**Proteome of laser-microdissected ependymal cells from the rat lumbar spinal cord (rows 1–227 of 1136)**

Ependymal cells line the central canal of the spinal cord; they are ciliated epithelial-like glia that help move cerebrospinal fluid and can proliferate after injury. These cells were laser-microdissected from lumbar spinal cord sections of adult Wistar rats, either uninjured or 2 or 6 weeks after complete thoracic spinal cord transection, and their proteins were measured by TMT-based mass spectrometry. All conditions are combined here to describe the cell layer as a whole.

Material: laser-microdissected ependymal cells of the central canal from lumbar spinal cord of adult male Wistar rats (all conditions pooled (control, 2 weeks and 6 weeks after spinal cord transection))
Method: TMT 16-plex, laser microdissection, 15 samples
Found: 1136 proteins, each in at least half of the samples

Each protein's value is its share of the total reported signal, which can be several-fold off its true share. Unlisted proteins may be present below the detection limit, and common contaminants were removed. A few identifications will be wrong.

| gene | description | share (ppm) | seen in |
| --- | --- | --- | --- |
| Vim | Vimentin | 26000 | 15/15 |
| Hspa8 | Heat shock cognate 71 kDa protein | 19000 | 15/15 |
| Plec | Plectin | 16000 | 15/15 |
| Actg1 | Actin, cytoplasmic 2 | 15000 | 15/15 |
| Hsp90ab1 | Heat shock protein HSP 90-beta | 12000 | 15/15 |
| Calm3/Calm2/Calm1 | Calmodulin-3 | 11000 | 15/15 |
| Flnb | Filamin B | 9500 | 15/15 |
| Tubb4b | Tubulin beta-4B chain | 9100 | 15/15 |
| Eno1 | Alpha-enolase | 8600 | 15/15 |
| Tuba1a/Tuba1c/Tuba3a/… | Tubulin alpha-1A chain | 8500 | 15/15 |
| Gapdh | Glyceraldehyde-3-phosphate dehydrogenase | 8000 | 15/15 |
| Dsp | Desmoplakin | 7900 | 15/15 |
| Hspa5 | Endoplasmic reticulum chaperone BiP | 7200 | 15/15 |
| Hspa2 | Heat shock-related 70 kDa protein 2 | 7000 | 15/15 |
| H1f2 | H1.2 linker histone, cluster member | 7000 | 15/15 |
| Hsp90aa1 | Heat shock protein HSP 90-alpha | 6900 | 15/15 |
| H2bc1 | Histone H2B type 1 | 6800 | 15/15 |
| H4c2 | Histone H4 | 6700 | 15/15 |
| Atp1a1 | Sodium/potassium-transporting ATPase subunit alpha-1 | 6600 | 15/15 |
| Ckb | Creatine kinase B-type | 6600 | 15/15 |
| Ywhae | 14-3-3 protein epsilon | 6400 | 15/15 |
| Pgk1 | Phosphoglycerate kinase 1 | 6400 | 15/15 |
| A0A0G2JVG3 | Pyruvate kinase | 6300 | 15/15 |
| Gstm1 | Glutathione S-transferase Mu 1 | 6200 | 15/15 |
| Gfap | Glial fibrillary acidic protein | 6100 | 15/15 |
| Atp5f1b | ATP synthase F(1) complex catalytic subunit beta, mitochondrial | 5900 | 15/15 |
| Aco2 | Aconitate hydratase, mitochondrial | 5800 | 15/15 |
| Aldoa | Fructose-bisphosphate aldolase A | 5700 | 15/15 |
| Dpysl2 | Dihydropyrimidinase-related protein 2 | 5700 | 15/15 |
| Ahnak | AHNAK nucleoprotein | 5600 | 15/15 |
| Mbp | Myelin basic protein | 5500 | 15/15 |
| Hspa4 | Heat shock 70 kDa protein 4 | 5500 | 15/15 |
| Ldhb | L-lactate dehydrogenase B chain | 5300 | 15/15 |
| Crocc |  | 5200 | 15/15 |
| Atp5f1a | ATP synthase F(1) complex subunit alpha, mitochondrial | 5200 | 15/15 |
| Lmnb1 | Lamin-B1 | 5100 | 15/15 |
| Vcp | Transitional endoplasmic reticulum ATPase | 5000 | 15/15 |
| Tkt | Transketolase | 5000 | 15/15 |
| Flna |  | 4600 | 15/15 |
| Col1a1 | Collagen alpha-1(I) chain | 4400 | 15/15 |
| Prdx1 | Peroxiredoxin-1 | 4400 | 15/15 |
| Hnrnpa2b1 | Heterogeneous nuclear ribonucleoproteins A2/B1 | 4400 | 15/15 |
| Mdh2 | Malate dehydrogenase, mitochondrial | 4300 | 15/15 |
| Pygb | Glycogen phosphorylase, brain form | 4300 | 15/15 |
| Ppia | Peptidyl-prolyl cis-trans isomerase A | 4300 | 15/15 |
| Pdia3 | Protein disulfide-isomerase A3 | 4200 | 15/15 |
| Ywhaz | 14-3-3 protein zeta/delta | 4000 | 15/15 |
| Aldoc | Fructose-bisphosphate aldolase C | 3900 | 15/15 |
| Hnrnpa1 | Heterogeneous nuclear ribonucleoprotein A1 | 3800 | 15/15 |
| Fhl1 | Four and a half LIM domains protein 1 | 3800 | 15/15 |
| Hsp90b1 | Endoplasmin | 3700 | 15/15 |
| Eef1a1 | Elongation factor 1-alpha 1 | 3600 | 15/15 |
| Uba52/Ubc/Ubb/… | Ubiquitin-ribosomal protein eL40 fusion protein | 3500 | 15/15 |
| Anxa5 | Annexin A5 | 3400 | 15/15 |
| Aldh2 | Aldehyde dehydrogenase, mitochondrial | 3400 | 15/15 |
| Stip1 | Stress-induced-phosphoprotein 1 | 3400 | 15/15 |
| Anxa2 | Annexin A2 | 3400 | 15/15 |
| Tpm1 | Tropomyosin alpha-1 chain | 3300 | 15/15 |
| Jup | Junction plakoglobin | 3200 | 15/15 |
| Park7 | Parkinson disease protein 7 homolog | 3200 | 15/15 |
| Hmgb1 | High mobility group protein B1 | 3100 | 15/15 |
| Uchl1 | Ubiquitin carboxyl-terminal hydrolase isozyme L1 | 3100 | 15/15 |
| Hk1 | Hexokinase-1 | 3100 | 15/15 |
| Mdh1 | Malate dehydrogenase, cytoplasmic | 3000 | 15/15 |
| Glud1 | Glutamate dehydrogenase 1, mitochondrial | 3000 | 15/15 |
| Cltc | Clathrin heavy chain 1 | 3000 | 15/15 |
| Lmna | Prelamin-A/C | 3000 | 15/15 |
| Hspd1 | 60 kDa heat shock protein, mitochondrial | 3000 | 15/15 |
| Hnrnpa3 | Heterogeneous nuclear ribonucleoprotein A3 | 3000 | 15/15 |
| Hnrnpu | Heterogeneous nuclear ribonucleoprotein U | 2900 | 15/15 |
| Map2 | Microtubule-associated protein 2 | 2900 | 15/15 |
| Dbi | Acyl-CoA-binding protein | 2900 | 15/15 |
| Ddx5 | Probable ATP-dependent RNA helicase DDX5 | 2900 | 15/15 |
| Got2 | Aspartate aminotransferase, mitochondrial | 2900 | 15/15 |
| Dync1h1 | Cytoplasmic dynein 1 heavy chain 1 | 2800 | 15/15 |
| Ncl | Nucleolin | 2700 | 15/15 |
| Msn | Moesin | 2700 | 15/15 |
| Pebp1 | Phosphatidylethanolamine-binding protein 1 | 2600 | 15/15 |
| Hnrnpk | Heterogeneous nuclear ribonucleoprotein K | 2600 | 15/15 |
| Uba1 | Ubiquitin-like modifier-activating enzyme 1 | 2600 | 15/15 |
| Hspa9 | Stress-70 protein, mitochondrial | 2500 | 15/15 |
| Mpz | Myelin protein P0 | 2500 | 15/15 |
| Tpi1 | Triosephosphate isomerase | 2500 | 15/15 |
| Sptan1 | Spectrin alpha chain, non-erythrocytic 1 | 2400 | 15/15 |
| Psap | Prosaposin | 2400 | 15/15 |
| Map4 | Microtubule-associated protein | 2400 | 15/15 |
| Cnn3 | Calponin-3 | 2400 | 15/15 |
| Vdac1 | Non-selective voltage-gated ion channel VDAC1 | 2300 | 15/15 |
| Atp1a3 | Sodium/potassium-transporting ATPase subunit alpha-3 | 2300 | 15/15 |
| Hnrnpf | Heterogeneous nuclear ribonucleoprotein F | 2300 | 15/15 |
| Ddah1 | N(G),N(G)-dimethylarginine dimethylaminohydrolase 1 | 2200 | 15/15 |
| Cct8 | T-complex protein 1 subunit theta | 2200 | 15/15 |
| Actn1 | Alpha-actinin-1 | 2200 | 15/15 |
| Hsph1 | Heat shock protein 105 kDa | 2200 | 15/15 |
| Ncam1 | Neural cell adhesion molecule 1 | 2200 | 15/15 |
| Hspe1 | 10 kDa heat shock protein, mitochondrial | 2100 | 15/15 |
| Plp1 | Myelin proteolipid protein | 2100 | 15/15 |
| Cct6a | T-complex protein 1 subunit zeta | 2100 | 15/15 |
| Hnrnpm | Heterogeneous nuclear ribonucleoprotein M | 2100 | 15/15 |
| Npm1 | Nucleophosmin | 2100 | 15/15 |
| H3-3b | Histone H3.1 | 2100 | 15/15 |
| Tppp3 | Tubulin polymerization-promoting protein family member 3 | 2100 | 15/15 |
| Idh2 | Isocitrate dehydrogenase [NADP], mitochondrial | 2000 | 15/15 |
| Dpysl3 | Dihydropyrimidinase-related protein 3 | 2000 | 15/15 |
| Ruvbl2 | RuvB-like helicase | 2000 | 15/15 |
| Macroh2a1 | Core histone macro-H2A.1 | 2000 | 15/15 |
| Rpl6 | Large ribosomal subunit protein eL6 | 2000 | 15/15 |
| Prdx6 | Peroxiredoxin-6 | 2000 | 15/15 |
| Sod1 | Superoxide dismutase [Cu-Zn] | 1900 | 15/15 |
| Pgam1 | Phosphoglycerate mutase 1 | 1900 | 15/15 |
| Taldo1 | Transaldolase | 1900 | 15/15 |
| Calr | Calreticulin | 1900 | 15/15 |
| Basp1 | Brain acid soluble protein 1 | 1900 | 15/15 |
| Sord | Sorbitol dehydrogenase | 1900 | 15/15 |
| Ptbp1 | Polypyrimidine tract-binding protein 1 | 1900 | 15/15 |
| Nme2 | Nucleoside diphosphate kinase B | 1900 | 15/15 |
| Prdx2 | Peroxiredoxin-2 | 1900 | 15/15 |
| Prkcsh | Glucosidase 2 subunit beta | 1800 | 15/15 |
| H1-5 | Histone H1.5 | 1800 | 15/15 |
| Immt | MICOS complex subunit Mic60 | 1800 | 15/15 |
| Hnrnpl | Heterogeneous nuclear ribonucleoprotein L | 1800 | 15/15 |
| Cfl1 | Cofilin-1 | 1800 | 15/15 |
| Acat1 | Acetyl-CoA acetyltransferase, mitochondrial | 1800 | 15/15 |
| Phb1 | Prohibitin 1 | 1700 | 15/15 |
| Stxbp1 | Syntaxin-binding protein 1 | 1700 | 15/15 |
| Tf | Serotransferrin | 1700 | 15/15 |
| Hadha | Trifunctional enzyme subunit alpha, mitochondrial | 1700 | 15/15 |
| Eef2 | Elongation factor 2 | 1700 | 15/15 |
| Nudc | Nuclear migration protein nudC | 1700 | 15/15 |
| Thop1 | Thimet oligopeptidase | 1700 | 15/15 |
| Nefm | Neurofilament medium polypeptide | 1700 | 15/15 |
| Maob | Amine oxidase [flavin-containing] B | 1700 | 15/15 |
| Cycs | Cytochrome c, somatic | 1600 | 15/15 |
| Cct7 | T-complex protein 1 subunit eta | 1600 | 15/15 |
| Gpi | Glucose-6-phosphate isomerase | 1600 | 15/15 |
| Eno2 | Gamma-enolase | 1600 | 15/15 |
| Srsf1 | Serine/arginine-rich splicing factor 1 | 1600 | 15/15 |
| Atp5pd | ATP synthase peripheral stalk subunit d, mitochondrial | 1600 | 15/15 |
| Hspa4l | Heat shock 70 kDa protein 4L | 1600 | 15/15 |
| Ruvbl1 | RuvB-like 1 | 1600 | 15/15 |
| Hadhb | Trifunctional enzyme subunit beta, mitochondrial | 1600 | 15/15 |
| Aldh9a1 | 4-trimethylaminobutyraldehyde dehydrogenase | 1500 | 15/15 |
| Hba1 | Hemoglobin subunit alpha-1/2 | 1500 | 15/15 |
| Hmgn2 | Non-histone chromosomal protein HMG-17 | 1500 | 14/15 |
| Rplp2 | Large ribosomal subunit protein P2 | 1500 | 15/15 |
| Rps11 | Small ribosomal subunit protein uS17 | 1500 | 15/15 |
| Tubb2a/Tubb2b | Tubulin beta-2A chain | 1500 | 15/15 |
| Nherf1 | Na(+)/H(+) exchange regulatory cofactor NHE-RF1 | 1500 | 15/15 |
| Cct4 | T-complex protein 1 subunit delta | 1500 | 15/15 |
| Tubb5 | Tubulin beta-5 chain | 1500 | 15/15 |
| Khsrp | Far upstream element-binding protein 2 | 1500 | 15/15 |
| Tufm | Elongation factor Tu, mitochondrial | 1500 | 15/15 |
| Csrp2 | Cysteine and glycine-rich protein 2 | 1500 | 15/15 |
| Macf1 | Microtubule-actin cross-linking factor 1 | 1500 | 15/15 |
| Hspa1b/Hspa1a | Heat shock 70 kDa protein 1B | 1500 | 15/15 |
| Uqcrc2 | Cytochrome b-c1 complex subunit 2, mitochondrial | 1500 | 15/15 |
| Cat | Catalase | 1400 | 15/15 |
| Tagln2 | Transgelin-2 | 1400 | 15/15 |
| Ak1 | Adenylate kinase isoenzyme 1 | 1400 | 15/15 |
| Nefl | Neurofilament light polypeptide | 1400 | 15/15 |
| Psat1 | Phosphoserine aminotransferase | 1400 | 15/15 |
| Hnrnpc | Heterogeneous nuclear ribonucleoprotein C | 1400 | 15/15 |
| A0A0G2K8K0 |  | 1400 | 15/15 |
| Pfkm | ATP-dependent 6-phosphofructokinase, muscle type | 1400 | 15/15 |
| Cct2 | T-complex protein 1 subunit beta | 1400 | 15/15 |
| Suclg1 | Succinate--CoA ligase [ADP/GDP-forming] subunit alpha, mitochondrial | 1400 | 15/15 |
| Cct5 | T-complex protein 1 subunit epsilon | 1400 | 15/15 |
| Atp5pf | ATP synthase peripheral stalk subunit F6, mitochondrial | 1400 | 15/15 |
| Anxa6 | Annexin A6 | 1400 | 15/15 |
| Pgm5 | Phosphoglucomutase-like protein 5 | 1400 | 15/15 |
| Sncb | Beta-synuclein | 1400 | 15/15 |
| Got1 | Aspartate aminotransferase, cytoplasmic | 1400 | 15/15 |
| Col2a1 | Collagen alpha-1(II) chain | 1400 | 15/15 |
| Rpl4 | Large ribosomal subunit protein uL4 | 1400 | 15/15 |
| Atp1a2 | Sodium/potassium-transporting ATPase subunit alpha-2 | 1300 | 15/15 |
| Tst | Thiosulfate sulfurtransferase | 1300 | 15/15 |
| Rbmxl1/Rbmxrtl | RNA binding motif protein, X-linked-like-1 | 1300 | 15/15 |
| Pabpc1 | Polyadenylate-binding protein 1 | 1300 | 15/15 |
| H2aj/H2ac25 | Histone H2A type 1-E | 1300 | 15/15 |
| Atp5f1c | ATP synthase F(1) complex subunit gamma, mitochondrial | 1300 | 15/15 |
| Matr3 | Matrin-3 | 1300 | 15/15 |
| Sptbn1 | Spectrin beta chain | 1300 | 15/15 |
| Sorbs1 | Sorbin and SH3 domain containing 1 | 1300 | 15/15 |
| Gdi1 | Rab GDP dissociation inhibitor alpha | 1300 | 15/15 |
| Phgdh | D-3-phosphoglycerate dehydrogenase | 1300 | 15/15 |
| Ndufs1 | NADH-ubiquinone oxidoreductase 75 kDa subunit, mitochondrial | 1300 | 15/15 |
| Slc25a3 | Solute carrier family 25 member 3 | 1300 | 15/15 |
| Gstm7 | Glutathione S-transferase Mu 7 | 1200 | 15/15 |
| Hbb | Hemoglobin subunit beta-1 | 1200 | 15/15 |
| Myh9 | Myosin-9 | 1200 | 15/15 |
| Rpl7 | Large ribosomal subunit protein uL30 | 1200 | 15/15 |
| Pdxk | Pyridoxal kinase | 1200 | 15/15 |
| Ppib | Peptidyl-prolyl cis-trans isomerase B | 1200 | 15/15 |
| Myl6 | Myosin light polypeptide 6 | 1200 | 15/15 |
| Atp5po | ATP synthase peripheral stalk subunit OSCP, mitochondrial | 1200 | 15/15 |
| Rbm14 | RNA-binding protein 14 | 1200 | 15/15 |
| Cct3 | T-complex protein 1 subunit gamma | 1200 | 15/15 |
| Rad23b | UV excision repair protein RAD23 homolog B | 1200 | 15/15 |
| Hnrnpr | Heterogeneous nuclear ribonucleoprotein Q | 1200 | 15/15 |
| Ppp2r1a | Protein phosphatase 2 scaffold subunit A alpha | 1200 | 15/15 |
| Sucla2 | Succinyl-CoA ligase subunit beta | 1200 | 15/15 |
| Hyou1 | Hypoxia up-regulated protein 1 | 1200 | 15/15 |
| Mecp2 | Methyl-CpG-binding protein 2 | 1200 | 15/15 |
| Hnrnpa0 | Heterogeneous nuclear ribonucleoprotein A0 | 1200 | 15/15 |
| Safb | Scaffold attachment factor B1 | 1200 | 15/15 |
| Rpl10a | Large ribosomal subunit protein uL1 | 1200 | 15/15 |
| Ckmt1 | Creatine kinase U-type, mitochondrial | 1200 | 15/15 |
| Ddx39b/Ddx39a | Spliceosome RNA helicase Ddx39b | 1100 | 15/15 |
| Rack1 | Small ribosomal subunit protein RACK1 | 1100 | 15/15 |
| Calb1 | Calbindin | 1100 | 15/15 |
| Actn4 | Alpha-actinin-4 | 1100 | 15/15 |
| Slc6a11 | Sodium- and chloride-dependent GABA transporter 3 | 1100 | 15/15 |
| Flnc | Filamin-C | 1100 | 15/15 |
| Ndufa4 |  | 1100 | 15/15 |
| Gstk1 | Glutathione S-transferase kappa 1 | 1100 | 15/15 |
| Nsf | Vesicle-fusing ATPase | 1100 | 15/15 |
| Sdha | Succinate dehydrogenase [ubiquinone] flavoprotein subunit, mitochondrial | 1100 | 15/15 |
| Col1a2 | Collagen alpha-2(I) chain | 1100 | 15/15 |
| Wdr1 | WD repeat-containing protein 1 | 1100 | 15/15 |
| Vdac2 | Non-selective voltage-gated ion channel VDAC2 | 1100 | 15/15 |
| Plekha7 | Pleckstrin homology domain containing A7 | 1100 | 15/15 |
| P4hb | Protein disulfide-isomerase | 1100 | 15/15 |
| Pcsk1n | ProSAAS | 1100 | 15/15 |
| Tmpo | Lamina-associated polypeptide 2, isoform beta | 1100 | 15/15 |
| Hp1bp3 | Heterochromatin protein 1-binding protein 3 | 1100 | 15/15 |
| Anp32a | Acidic leucine-rich nuclear phosphoprotein 32 family member A | 1100 | 15/15 |
| Acta1/Actc1/Actg2/… | Actin, alpha skeletal muscle | 1000 | 15/15 |

Vimentin leads the list, alongside desmoplakin, plectin and the ciliary rootlet protein rootletin (Crocc), which fits a ciliated, epithelium-like lining. GFAP and myelin basic protein are also present, as expected for a microdissected layer that inevitably includes nearby glia and white matter. Type I collagen suggests some contribution from surrounding connective tissue.